## ADPGK, ADP-dependent glucokinase in Bos taurus

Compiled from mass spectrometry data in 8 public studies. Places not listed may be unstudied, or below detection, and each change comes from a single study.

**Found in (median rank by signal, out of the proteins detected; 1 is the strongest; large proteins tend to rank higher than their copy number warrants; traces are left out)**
myoblasts  no. 390 of 4800 (1 study)
cumulus cells  no. 510 of 2100 (1 study)
granulosa cells  no. 990 of 4100 (1 study)
MDBK cells (Bos taurus with Caprine alphaherpesvirus 1)  no. 1200 of 3100 (1 study)
MDBK cells  no. 1300 of 3100 (1 study)
testis  no. 1900 of 4400 (1 study)
arcuate nucleus  no. 2400 of 4300 (1 study)
kidney  no. 3600 of 5200 (1 study)

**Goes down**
estrous cycle day 8-12 vs day 5-7 — corpus luteum of German Fleckvieh dairy cows — 1.6-fold (n=8)